Title: Proteome of human chondrogenic progenitor cells from osteoarthritic cartilage after chondrogenic differentiation [1-347 of 2434]

Chondrogenic progenitor cells are a fibroblast-like population that lives in late-stage osteoarthritic cartilage and makes a fibrocartilage-type matrix instead of the type II collagen-rich matrix of healthy joint cartilage. Cells from patients, both primary and immortalized lines, were cultured under chondrogenic differentiation conditions and moved to serum-free medium before harvest. Their SOX9 and RUNX2 transcription factors control whether they behave more like cartilage or bone precursors. This page pools all the cell lines and conditions into one overall protein inventory.

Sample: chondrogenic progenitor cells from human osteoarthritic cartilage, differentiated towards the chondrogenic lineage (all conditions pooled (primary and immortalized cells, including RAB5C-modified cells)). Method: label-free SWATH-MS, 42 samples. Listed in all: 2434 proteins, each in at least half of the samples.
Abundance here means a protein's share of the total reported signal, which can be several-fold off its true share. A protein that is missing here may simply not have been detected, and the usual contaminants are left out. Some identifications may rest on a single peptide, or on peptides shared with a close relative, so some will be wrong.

Glyceraldehyde-3-phosphate dehydrogenase (GAPDH): 3.9%; Actin, cytoplasmic 1 (ACTB): 3%; Superoxide dismutase [Mn], mitochondrial (SOD2): 1.9%; Alpha-enolase (ENO1): 1.9%; ATP synthase F(1) complex subunit beta, mitochondrial (ATP5F1B): 1.1%; Annexin A2 (ANXA2): 1%; Triosephosphate isomerase (TPI1): 1%; Annexin A1 (ANXA1): 0.85%; Annexin A5 (ANXA5): 0.82%; L-lactate dehydrogenase A chain (LDHA): 0.78%; 60 kDa heat shock protein, mitochondrial (HSPD1): 0.67%; Lactadherin (MFGE8): 0.65%; Malate dehydrogenase, mitochondrial (MDH2): 0.63%; Cathepsin D (CTSD): 0.63%; Annexin A6 (ANXA6): 0.62%.
Glutathione S-transferase P (GSTP1): 0.62%; Peptidyl-prolyl cis-trans isomerase A (PPIA): 0.59%; Endoplasmic reticulum chaperone BiP (HSPA5): 0.59%; Phosphoglycerate kinase 1 (PGK1): 0.55%; Endoplasmin (HSP90B1): 0.54%; Myosin-9 (MYH9): 0.53%; Aldo-keto reductase family 1 member B1 (AKR1B1): 0.52%; Pyruvate kinase PKM (PKM): 0.51%; Elongation factor 2 (EEF2): 0.49%; Signal transducer and activator of transcription 1-alpha/beta (STAT1): 0.49%; Protein disulfide-isomerase A6 (PDIA6): 0.48%; Serpin H1 (SERPINH1): 0.45%; ATP synthase F(1) complex subunit alpha, mitochondrial (ATP5F1A): 0.44%; Transketolase (TKT): 0.42%; Protein disulfide-isomerase (P4HB): 0.41%.
Vimentin (VIM): 0.41%; Stress-70 protein, mitochondrial (HSPA9): 0.4%; Heterogeneous nuclear ribonucleoprotein K (HNRNPK): 0.4%; Peptidyl-prolyl cis-trans isomerase B (PPIB): 0.4%; UDP-glucose 6-dehydrogenase (UGDH): 0.39%; Tubulin alpha-1B chain (TUBA1B): 0.39%; Protein disulfide-isomerase A3 (PDIA3): 0.39%; Ubiquitin-ribosomal protein eS31 fusion protein (RPS27A): 0.38%; Malate dehydrogenase, cytoplasmic (MDH1): 0.38%; Tryptophan--tRNA ligase, cytoplasmic (WARS1): 0.38%; Heat shock protein beta-1 (HSPB1): 0.37%; Aminopeptidase N (ANPEP): 0.37%; Calreticulin (CALR): 0.37%; Fructose-bisphosphate aldolase (EC 4.1.2.13) (ALDOA): 0.36%; Glycogen phosphorylase, brain form (PYGB): 0.35%.
Clathrin heavy chain (CLTC): 0.35%; Profilin-1 (PFN1): 0.35%; Peroxiredoxin-6 (PRDX6): 0.35%; NADH-cytochrome b5 reductase 3 (CYB5R3): 0.35%; Heat shock cognate 71 kDa protein (HSPA8): 0.35%; Dihydropyrimidinase-related protein 2 (DPYSL2): 0.35%; Solute carrier family 25 member 3 (SLC25A3): 0.33%; Plectin (PLEC): 0.32%; Heat shock protein HSP 90-beta (HSP90AB1): 0.32%; Cytoskeleton-associated protein 4 (CKAP4): 0.32%; Thioredoxin-dependent peroxide reductase, mitochondrial (PRDX3): 0.31%; 14-3-3 protein epsilon (YWHAE): 0.3%; Dolichyl-diphosphooligosaccharide--protein glycosyltransferase subunit 1 (RPN1): 0.3%; Heat shock 70 kDa protein 1B (HSPA1B): 0.28%; Elongation factor 1-gamma (EEF1G): 0.28%.
Prohibitin-2 (PHB2): 0.28%; Macrophage-capping protein (CAPG): 0.28%; Peroxiredoxin-2 (PRDX2): 0.27%; Gelsolin (GSN): 0.27%; Phosphatidylethanolamine-binding protein 1 (PEBP1): 0.26%; Filamin-A (FLNA): 0.26%; Ubiquitin-like modifier-activating enzyme 1 (UBA1): 0.25%; Ferritin light chain (FTL): 0.25%; Large ribosomal subunit protein uL4 (RPL4): 0.25%; Talin-1 (TLN1): 0.25%; Cofilin-1 (CFL1): 0.25%; 14-3-3 protein zeta/delta (YWHAZ): 0.25%; Peroxiredoxin-1 (PRDX1): 0.25%; UTP--glucose-1-phosphate uridylyltransferase (UGP2): 0.25%; Sulfide:quinone oxidoreductase, mitochondrial (SQOR): 0.24%.
GTP-binding nuclear protein Ran (RAN): 0.24%; Peptidyl-prolyl cis-trans isomerase FKBP10 (FKBP10): 0.24%; Dolichyl-diphosphooligosaccharide--protein glycosyltransferase 48 kDa subunit (Oligosaccharyl transferase 48 kDa subunit) (DDOST): 0.24%; Calnexin (CANX): 0.24%; Heat shock protein HSP 90-alpha (HSP90AA1): 0.24%; Caveolin-1 (CAV1): 0.24%; Trifunctional enzyme subunit alpha, mitochondrial (HADHA): 0.24%; Small ribosomal subunit protein eS7 (RPS7): 0.23%; Neutral alpha-glucosidase AB (GANAB): 0.23%; Prohibitin 1 (PHB1): 0.22%; Thioredoxin domain-containing protein 5 (TXNDC5): 0.22%; Transitional endoplasmic reticulum ATPase (VCP): 0.22%; EH domain-containing protein 2 (EHD2): 0.22%; Dolichyl-diphosphooligosaccharide--protein glycosyltransferase subunit 2 (RPN2): 0.22%; Galectin-1 (LGALS1): 0.21%.
Histone H4 (H4C1): 0.21%; Transaldolase (TALDO1): 0.2%; Vinculin (VCL): 0.2%; Nicotinamide phosphoribosyltransferase (NAMPT): 0.2%; T-complex protein 1 subunit theta (CCT8): 0.19%; Ribonuclease inhibitor (RNH1): 0.19%; Rab GDP dissociation inhibitor beta (GDI2): 0.19%; Neuroblast differentiation-associated protein AHNAK (AHNAK): 0.19%; L-lactate dehydrogenase B chain (LDHB): 0.19%; Large ribosomal subunit protein uL10 (RPLP0): 0.19%; Glutathione S-transferase omega-1 (GSTO1): 0.19%; PRA1 family protein 3 (ARL6IP5): 0.18%; Small ribosomal subunit protein RACK1 (RACK1): 0.18%; Coatomer subunit delta (ARCN1): 0.18%; Elongation factor 1-delta (EEF1D): 0.18%.
40S ribosomal protein SA (RPSA): 0.18%; Cathepsin B (CTSB): 0.18%; Nicotinamide N-methyltransferase (NNMT): 0.18%; 6-phosphogluconate dehydrogenase, decarboxylating (PGD): 0.17%; Polypyrimidine tract binding protein 1, isoform CRA_b (Polypyrimidine tract-binding protein 1) (PTBP1): 0.17%; Cullin-associated NEDD8-dissociated protein 1 (CAND1): 0.17%; Large ribosomal subunit protein eL8 (RPL7A): 0.17%; 40S ribosomal protein S16 (Ribosomal protein S16, isoform CRA_a) (RPS16): 0.17%; Protein Niban 2 (NIBAN2): 0.17%; Glycine--tRNA ligase (GARS1): 0.17%; 14-3-3 protein theta (YWHAQ): 0.16%; Collagen alpha-3(VI) chain (COL6A3): 0.16%; Ras GTPase-activating-like protein IQGAP1 (IQGAP1): 0.16%; Small ribosomal subunit protein uS5 (RPS2): 0.16%; Phosphoglucomutase-1 (PGM1): 0.16%.
Large ribosomal subunit protein uL2 (RPL8): 0.16%; Microsomal glutathione S-transferase 3 (MGST3): 0.16%; Aldehyde dehydrogenase, mitochondrial (ALDH2): 0.16%; T-complex protein 1 subunit gamma (CCT3): 0.16%; Ras-related protein Rab-11B (RAB11B): 0.16%; Transgelin-2 (TAGLN2): 0.16%; Cytochrome c oxidase subunit 2 (MT-CO2): 0.16%; Prelamin-A/C (LMNA): 0.15%; Aldo-keto reductase family 1 member C2 (AKR1C2): 0.15%; Antiviral innate immune response effector IFIT1 (IFIT1): 0.15%; Ras-related protein Rap-1A (RAP1A): 0.15%; Elongation factor Tu, mitochondrial (TUFM): 0.15%; Very long-chain specific acyl-CoA dehydrogenase, mitochondrial (ACADVL): 0.15%; Thioredoxin reductase 1, cytoplasmic (TXNRD1): 0.15%; Calpain-2 catalytic subunit (CAPN2): 0.15%.
Fascin (FSCN1): 0.15%; Major vault protein (MVP): 0.15%; Macrophage migration inhibitory factor (MIF): 0.14%; Voltage-dependent anion-selective channel protein 2 (VDAC2): 0.14%; 5'-3' exonuclease PLD3 (PLD3): 0.14%; Moesin (MSN): 0.14%; Ubiquitin carboxyl-terminal hydrolase 5 (USP5): 0.14%; Small ribosomal subunit protein eS4, X isoform (RPS4X): 0.14%; Ras-related protein Rab-7a (RAB7A): 0.14%; Staphylococcal nuclease domain-containing protein 1 (SND1): 0.14%; Rho GTPase-activating protein 1 (ARHGAP1): 0.14%; Protein disulfide-isomerase A4 (PDIA4): 0.14%; Aminopeptidase (EC 3.4.11.-) (NPEPPS): 0.14%; Cytosol aminopeptidase (LAP3): 0.14%; Importin subunit beta-1 (KPNB1): 0.14%.
All-trans-retinol dehydrogenase [NAD(+)] ADH1B (ADH1B): 0.13%; Actin related protein 3 (ACTR3): 0.13%; Chloride intracellular channel protein 4 (CLIC4): 0.13%; Poly(rC)-binding protein 2 (PCBP2): 0.13%; Histone H1.2 (H1-2): 0.13%; Hexokinase-1 (HK1): 0.13%; Non-selective voltage-gated ion channel VDAC1 (VDAC1): 0.13%; Annexin A11 (ANXA11): 0.13%; Nucleoside diphosphate kinase (EC 2.7.4.6) (NME1-NME2): 0.13%; WD repeat-containing protein 1 (WDR1): 0.13%; Coactosin-like protein (COTL1): 0.13%; Vacuolar protein sorting-associated protein 35 (VPS35): 0.12%; Spectrin beta chain (SPTBN1): 0.12%; 1,4-alpha-glucan-branching enzyme (GBE1): 0.12%; F-actin-capping protein subunit alpha-2 (CAPZA2): 0.12%.
X-ray repair cross-complementing protein 6 (XRCC6): 0.12%; Coatomer subunit alpha (COPA): 0.12%; Epoxide hydrolase 1 (EPHX1): 0.12%; Sodium/potassium-transporting ATPase subunit alpha-1 (ATP1A1): 0.12%; T-complex protein 1 subunit alpha (TCP1): 0.12%; Trifunctional enzyme subunit beta, mitochondrial (HADHB): 0.12%; ATP synthase F(1) complex subunit gamma, mitochondrial (ATP5F1C): 0.12%; Peroxiredoxin-5, mitochondrial (PRDX5): 0.12%; Galectin-3 (LGALS3): 0.12%; Heterogeneous nuclear ribonucleoproteins A2/B1 (HNRNPA2B1): 0.12%; ATP-dependent 6-phosphofructokinase, platelet type (PFKP): 0.12%; Ras-related protein Rab-10 (RAB10): 0.11%; Large ribosomal subunit protein eL14 (RPL14): 0.11%; F-actin-capping protein subunit alpha-1 (CAPZA1): 0.11%; Serine hydroxymethyltransferase, mitochondrial (SHMT2): 0.11%.
Microtubule-associated protein (MAP4): 0.11%; Myoferlin (MYOF): 0.11%; Collagen alpha-2(I) chain (COL1A2): 0.11%; Dihydropyrimidinase-related protein 3 (DPYSL3): 0.11%; Vesicular integral-membrane protein VIP36 (LMAN2): 0.11%; Src substrate cortactin (CTTN): 0.11%; Threonine--tRNA ligase 1, cytoplasmic (TARS1): 0.11%; Large ribosomal subunit protein eL6 (RPL6): 0.11%; Serpin B6 (Serpin peptidase inhibitor, clade B (Ovalbumin), member 6, isoform CRA_e) (SERPINB6): 0.11%; Adenylyl cyclase-associated protein 1 (CAP1): 0.11%; Enoyl-CoA hydratase, mitochondrial (ECHS1): 0.11%; Histone H2A (A0A0U1RRH7): 0.11%; Thymidine phosphorylase (TYMP): 0.11%; Tubulin beta-4B chain (TUBB4B): 0.11%; Synaptic vesicle membrane protein VAT-1 homolog (VAT1): 0.11%.
T-complex protein 1 subunit beta (CCT2): 0.11%; Surfeit locus protein 4 (SURF4): 0.11%; Integrin beta-1 (ITGB1): 0.11%; LIM and SH3 domain protein 1 (LASP1): 0.11%; Cytosolic acyl coenzyme A thioester hydrolase (ACOT7): 0.1%; Interleukin enhancer-binding factor 2 (cDNA FLJ51660, highly similar to Interleukin enhancer-binding factor 2) (ILF2): 0.1%; Proteasome subunit beta type-2 (PSMB2): 0.1%; Spliceosome RNA helicase DDX39B (DDX39B): 0.1%; Lysosome membrane protein 2 (SCARB2): 0.1%; 10 kDa heat shock protein, mitochondrial (HSPE1): 0.1%; Carbonyl reductase [NADPH] 1 (CBR1): 0.1%; ATP-dependent RNA helicase DDX1 (DDX1): 0.1%; Small ribosomal subunit protein uS3 (RPS3): 0.1%; Proteasome activator complex subunit 1 (PSME1): 0.1%; Calpain-1 catalytic subunit (CAPN1): 0.1%.
NADH dehydrogenase [ubiquinone] 1 alpha subcomplex subunit 9, mitochondrial (NDUFA9): 0.1%; Fermitin family homolog 2 (FERMT2): 0.1%; Rho-related GTP-binding protein RhoC (RHOC): 0.1%; Arginine--tRNA ligase, cytoplasmic (RARS1): 0.1%; Dolichyl-diphosphooligosaccharide--protein glycosyltransferase subunit STT3A (STT3A): 0.099%; T-complex protein 1 subunit zeta (CCT6A): 0.099%; Caveolae-associated protein 1 (CAVIN1): 0.099%; 2,4-dienoyl-CoA reductase [(3E)-enoyl-CoA-producing], mitochondrial (DECR1): 0.098%; Glutamate dehydrogenase 1, mitochondrial (GLUD1): 0.098%; Large ribosomal subunit protein uL1 (RPL10A): 0.097%; Small ribosomal subunit protein uS13 (RPS18): 0.096%; Perilipin-3 (PLIN3): 0.096%; Large ribosomal subunit protein uL30 (RPL7): 0.096%; Coatomer subunit gamma-1 (COPG1): 0.096%; BOS complex subunit NCLN (NCLN): 0.094%.
Interferon-induced GTP-binding protein Mx1 (MX1): 0.094%; Plastin-3 (PLS3): 0.093%; 14-3-3 protein beta/alpha (YWHAB): 0.093%; Glucose-6-phosphate isomerase (EC 5.3.1.9) (GPI): 0.093%; Argininosuccinate synthase (ASS1): 0.092%; Nucleolin (NCL): 0.092%; Ras-related protein Rab-2A (RAB2A): 0.092%; Heterogeneous nuclear ribonucleoprotein D0 (HNRNPD): 0.092%; Ferritin heavy chain (FTH1): 0.091%; 40S ribosomal protein S9 (Ribosomal protein S9, isoform CRA_a) (RPS9): 0.091%; Prolyl 3-hydroxylase 1 (P3H1): 0.09%; ATP-dependent RNA helicase A (DHX9): 0.09%; F-actin-capping protein subunit beta (CAPZB): 0.09%; T-complex protein 1 subunit delta (CCT4): 0.089%; Glucose-6-phosphate 1-dehydrogenase (G6PD): 0.089%.
ATP synthase peripheral stalk subunit OSCP, mitochondrial (ATP5PO): 0.089%; Fibronectin (FN1): 0.088%; Aspartate aminotransferase, mitochondrial (GOT2): 0.088%; Platelet-activating factor acetylhydrolase IB subunit alpha2 (PAFAH1B2): 0.088%; Histone H1.0 (H1-0): 0.088%; Serine/threonine-protein phosphatase 2A 65 kDa regulatory subunit A alpha isoform (PPP2R1A): 0.088%; Alpha-actinin-1 (ACTN1): 0.088%; Catenin alpha-1 (CTNNA1): 0.087%; Peroxisomal multifunctional enzyme type 2 (HSD17B4): 0.087%; Extended synaptotagmin-1 (ESYT1): 0.086%; Endoplasmic reticulum resident protein 29 (ERP29): 0.086%; Bifunctional purine biosynthesis protein ATIC (ATIC): 0.086%; Succinate dehydrogenase [ubiquinone] flavoprotein subunit, mitochondrial (SDHA): 0.086%; Reticulon-4 (RTN4): 0.086%; Mitochondrial 2-oxoglutarate/malate carrier protein (SLC25A11): 0.085%.
Unconventional myosin-Ic (MYO1C): 0.085%; 4-trimethylaminobutyraldehyde dehydrogenase (ALDH9A1): 0.085%; Alcohol dehydrogenase class-3 (ADH5): 0.085%; Adenylate kinase isoenzyme 1 (AK1): 0.085%; Proteasome subunit alpha type (EC 3.4.25.1) (PSMA6): 0.084%; Protein transport protein Sec61 subunit alpha isoform 1 (cDNA FLJ59739, highly similar to Protein transport protein Sec61 subunit alpha isoform 1) (SEC61A1): 0.084%; Lysosome-associated membrane glycoprotein 1 (LAMP1): 0.084%; Unconventional myosin-Ib (MYO1B): 0.084%; 14-3-3 protein gamma (YWHAG): 0.084%; Single-stranded DNA-binding protein, mitochondrial (SSBP1): 0.084%; Membrane-associated progesterone receptor component 2 (PGRMC2): 0.084%; Bifunctional glutamate/proline--tRNA ligase (EPRS1): 0.084%; Copine-1 (CPNE1): 0.083%; Annexin A4 (ANXA4): 0.083%; Methanethiol oxidase (SELENBP1): 0.083%.
AP-2 complex subunit alpha-1 (AP2A1): 0.083%; Cathepsin Z (CTSZ): 0.083%; Isocitrate dehydrogenase (IDH3A): 0.083%; 2-oxoglutarate dehydrogenase, mitochondrial (OGDH): 0.083%; ATP-citrate synthase (ACLY): 0.082%; Phosphoglycerate mutase 1 (PGAM1): 0.082%; Aspartyl/asparaginyl beta-hydroxylase (ASPH): 0.082%; Glutamine synthetase (GLUL): 0.082%; AP-2 complex subunit mu (AP2M1): 0.081%; Ubiquitin-like protein ISG15 (ISG15): 0.081%; Aldehyde dehydrogenase family 3 member A2 (ALDH3A2): 0.081%; Annexin A7 (ANXA7): 0.08%; Small ribosomal subunit protein eS25 (RPS25): 0.08%; Filamin-B (FLNB): 0.08%; 40S ribosomal protein S24 (RPS24): 0.079%.
Ribosome-binding protein 1 (RRBP1): 0.079%; Programmed cell death 6-interacting protein (PDCD6IP): 0.079%; EH domain-containing protein 1 (EH-domain containing 1, isoform CRA_a) (EHD1): 0.079%; DNA-dependent protein kinase catalytic subunit (PRKDC): 0.079%; Alpha-aminoadipic semialdehyde dehydrogenase (ALDH7A1): 0.078%; Septin-7 (SEPTIN7): 0.078%; Phosphoenolpyruvate carboxykinase [GTP], mitochondrial (PCK2): 0.078%; Acetyl-CoA acetyltransferase, mitochondrial (ACAT1): 0.078%; Serine/arginine-rich-splicing factor 11 (SRSF11): 0.077%; Amino acid transporter heavy chain SLC3A2 (SLC3A2): 0.077%; Large ribosomal subunit protein eL33 (RPL35A): 0.077%; Protein transport protein Sec31A (SEC31A): 0.077%; Coatomer subunit beta (COPB1): 0.076%; T-complex protein 1 subunit epsilon (CCT5): 0.076%; Cytosolic non-specific dipeptidase (CNDP2): 0.076%.
Tyrosine--tRNA ligase, cytoplasmic (YARS1): 0.074%; Septin-2 (SEPTIN2): 0.073%; 60S ribosomal protein L30 (RPL30): 0.073%; Citrate synthase (CS): 0.073%; D-3-phosphoglycerate dehydrogenase (EC 1.1.1.95) (PHGDH): 0.072%; Voltage-gated monoatomic cation channel TMEM109 (TMEM109): 0.072%; C-1-tetrahydrofolate synthase, cytoplasmic (MTHFD1): 0.071%; Septin-9 (SEPTIN9): 0.071%; X-ray repair cross-complementing protein 5 (XRCC5): 0.071%; Protein S100-A10 (S100A10): 0.071%; Interleukin enhancer-binding factor 3 (ILF3): 0.071%; Delta-1-pyrroline-5-carboxylate synthase (ALDH18A1): 0.07%; Fumarylacetoacetase (FAH): 0.07%; Aldo-keto reductase family 1 member C3 (Aldo-keto reductase family 1, member C3 (3-alpha hydroxysteroid dehydrogenase, type II), isoform CRA_a) (AKR1C3): 0.07%; 40S ribosomal protein S10 (RPS10): 0.07%.
Dihydrolipoyl dehydrogenase (EC 1.8.1.4) (DLD): 0.07%; ADP/ATP translocase 3 (SLC25A6): 0.069%; Protein disulfide-isomerase A5 (PDIA5): 0.069%; Corticosteroid 11-beta-dehydrogenase isozyme 1 (HSD11B1): 0.069%; Microsomal glutathione S-transferase 1 (MGST1): 0.068%; Atlastin-3 (ATL3): 0.068%; Sidoreflexin (SFXN3): 0.067%; 26S proteasome non-ATPase regulatory subunit 2 (PSMD2): 0.067%; Ribosomal protein L19 (RPL19): 0.067%; Sarcoplasmic/endoplasmic reticulum calcium ATPase 2 (ATP2A2): 0.067%; ATP5MF-PTCD1 readthrough (ATP5MF-PTCD1): 0.067%; Liver carboxylesterase 1 (CES1): 0.066%; Dihydrolipoyllysine-residue acetyltransferase component of pyruvate dehydrogenase complex, mitochondrial (DLAT): 0.066%; Adenosylhomocysteinase (AHCY): 0.066%; 40S ribosomal protein S5 (RPS5): 0.066%.
DNA repair nuclease/redox regulator APEX1 (APEX1): 0.065%; RuvB-like 1 (RUVBL1): 0.065%; Actin-related protein 2/3 complex subunit 3 (ARPC3): 0.065%; Spermidine synthase (SRM): 0.065%; Large ribosomal subunit protein uL14 (RPL23): 0.064%; Ubiquinone biosynthesis monooxygenase COQ6, mitochondrial (COQ6): 0.064%; Ras-related protein R-Ras (RRAS): 0.064%; Filamin-C (FLNC): 0.064%; Vesicle-trafficking protein SEC22b (SEC22B): 0.064%; Prolow-density lipoprotein receptor-related protein 1 (LRP1): 0.063%; Protein-glutamine gamma-glutamyltransferase 2 (TGM2): 0.063%; Phosphoserine aminotransferase (PSAT1): 0.062%; Heterogeneous nuclear ribonucleoprotein A1 (HNRNPA1): 0.062%; Proteasome subunit alpha type-5 (PSMA5): 0.062%; Aminopeptidase B (RNPEP): 0.062%.
Coatomer subunit beta' (COPB2): 0.062%; Importin-5 (IPO5): 0.062%.

Glycolytic enzymes (GAPDH, enolase, triosephosphate isomerase, lactate dehydrogenase A, phosphoglycerate kinase, pyruvate kinase) crowd the top alongside actin, which fits cartilage-lineage cells that rely heavily on glycolysis. Several annexins (A1, A2, A5, A6) rank high, as do ER folding and collagen-processing proteins such as BiP, endoplasmin, protein disulfide-isomerases, serpin H1 and cyclophilin B. Mitochondrial superoxide dismutase sits unusually high, and UDP-glucose 6-dehydrogenase, which supplies precursors for glycosaminoglycans, also appears among the most abundant proteins. The 42 replicates come from cell lines of only a few patients (primary cells and their immortalized derivatives, under several conditions), so they are repeated measurements of few individuals rather than independent donors.